== mscS Small-conductance mechanosensitive channel, Escherichia coli ==

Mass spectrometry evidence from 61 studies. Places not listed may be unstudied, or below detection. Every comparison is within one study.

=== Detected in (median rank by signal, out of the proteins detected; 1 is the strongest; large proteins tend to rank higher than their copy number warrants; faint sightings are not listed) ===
* cultured cells (Escherichia coli with Escherichia phage hildybeyeler)	no. 460 of 2400 (1 study)
* cultured cells	no. 580 of 1700 (47 studies, middle half 370 to 780)
* cultured cells (Escherichia coli with Eggerthella lenta)	no. 600 of 1300 (1 study)
* adhered cells	no. 640 of 950 (1 study)
* cultured cells (Escherichia coli with Piromyces finnis)	no. 860 of 1600 (1 study)
* biofilm	no. 1000 of 2100 (2 studies, 770 to 1300)
* cultured cells (Escherichia coli with Escherichia virus T7)	no. 1500 of 2700 (1 study)

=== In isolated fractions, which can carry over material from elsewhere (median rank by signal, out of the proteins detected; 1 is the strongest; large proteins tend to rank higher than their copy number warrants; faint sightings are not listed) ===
* cultured cells, 20S particles	no. 76 of 1100 (1 study)
* cultured cells, 40S particles	no. 85 of 1000 (1 study)
* cultured cells, Tris/Triton X-100-soluble fraction	no. 82 of 820 (1 study)
* cultured cells, insoluble fraction	no. 130 of 2000 (2 studies, 87 to 180)
* cultured cells, 30S ribosomal particles	no. 130 of 1000 (1 study)
* cultured cells, 50S ribosomal particles	no. 130 of 860 (1 study)
* cultured cells, membrane vesicles, gradient fraction 4	no. 200 of 2000 (1 study)
* cultured cells, membrane vesicles, gradient fraction 3	no. 190 of 1600 (1 study)
* cultured cells, membrane vesicles, gradient fraction 5	no. 220 of 2000 (1 study)
* cultured cells, membrane vesicles, gradient fraction 6	no. 270 of 2000 (1 study)
* cultured cells, membranes	no. 250 of 1600 (2 studies, 140 to 360)
* cultured cells, ribosomes	no. 190 of 660 (1 study)
* cultured cells, membrane vesicles, gradient fraction 7	no. 400 of 2000 (1 study)
* cultured cells, soluble fraction	no. 450 of 2100 (1 study)
* cultured cells, membrane vesicles, gradient fraction 11	no. 450 of 1900 (1 study)
* cultured cells, soluble high molecular weight fraction	no. 470 of 1800 (1 study)
* cultured cells, protein aggregates	no. 590 of 2400 (1 study)
* cultured cells, membrane vesicles, gradient fraction 8	no. 540 of 2000 (1 study)

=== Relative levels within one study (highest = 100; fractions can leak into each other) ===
* fractions of cultured cells: membrane vesicles, gradient fraction 4 100, membrane vesicles, gradient fraction 3 93, membrane vesicles, gradient fraction 5 84, membrane vesicles, gradient fraction 6 66, down to membrane vesicles 28
* fractions of cultured cells: Tris/Triton X-100-soluble fraction 100, Tris/SDS-soluble fraction 9

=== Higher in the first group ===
* Escherichia coli K-12 cells; editing-deficient IleRS vs wild-type IleRS, both with clpB deletion and norvaline added: 1.5-fold (n=4)
* Escherichia coli W3110 Δrha cells carrying a rhamnose-inducible expression vector, grown in LB; periplasmic hGH production (DsbA signal peptide) vs empty vector: 2.2-fold (n=3)
* Escherichia coli W3110 Δrha cells carrying a rhamnose-inducible expression vector, grown in LB; periplasmic hGH production (Hbp signal peptide) vs empty vector: 2.6-fold (n=3)
* Escherichia coli W3110 Δrha cells carrying a rhamnose-inducible expression vector, grown in LB; periplasmic hGH production (OmpA signal peptide) vs empty vector: 2-fold (n=3)
* Escherichia coli ATCC 25922 grown to early stationary phase in Mueller-Hinton broth; nitroxoline-resistant mutant M1 vs wild type: 1.6-fold (n=4)
* Escherichia coli ATCC 25922 grown to early stationary phase in Mueller-Hinton broth; nitroxoline-resistant mutant M7 vs wild type: 2.4-fold (n=4)
* human SNU-C5 colorectal cancer cells; EPEC-1 TirAA infection (2 h) vs uninfected: 17-fold (n=2)

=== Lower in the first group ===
* Escherichia coli MG1655 cells grown in LB; dnaKJ deletion vs wild type: 1.5-fold (n=2)
* Escherichia coli MG1655 cells grown in LB; dnaKJ and lon deletion vs wild type: 1.8-fold (n=2)
* Escherichia coli K-12 MG1655 cells grown in Gutnick minimal medium and nitrogen-starved for 24 h; hfq deletion vs wild type: 2.7-fold (n=3)
* Escherichia coli K-12 MG1655 cultures; 5x rnpA49 amplification vs rnpA49 parent, both at 40 C: 1.7-fold (n=2)
* Escherichia coli K-12 MG1655 cultures in minimal medium; 0.95 mM glyphosate from start (chronic) vs vehicle control: 1.6-fold (n=3)
* engineered formatotrophic Escherichia coli K4 strains carrying the mevalonate pathway plasmid; evolved K4Me1 vs K4e parental strain, during mevalonate production: 1.6-fold (n=4)
* engineered formatotrophic Escherichia coli K4 strains carrying the mevalonate pathway plasmid; evolved K4Me2 vs K4e parental strain, during mevalonate production: 1.8-fold (n=4)
* engineered formatotrophic Escherichia coli K4 strains; K4M* strain vs K4e parental strain: 1.6-fold (n=3)
* engineered formatotrophic Escherichia coli K4 strains; evolved K4Me1 vs K4e parental strain: 2.3-fold (n=3)
* engineered formatotrophic Escherichia coli K4 strains; evolved K4Me2 vs K4e parental strain: 2.3-fold (n=3)
* Escherichia coli cells grown in M9 minimal medium; strain LY177 vs strain BW25113, both in glucose: 2-fold (n=3)

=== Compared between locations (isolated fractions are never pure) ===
* Escherichia coli K-12 MG1655 cells grown in LB to early stationary phase; Tris/Triton X-100-soluble fraction vs Tris-soluble fraction: quantified only in Triton-soluble (n=3)
* Escherichia coli K-12 MG1655 cells grown in LB to early stationary phase; Tris/SDS-soluble fraction vs Tris-soluble fraction: quantified only in SDS-soluble (n=3)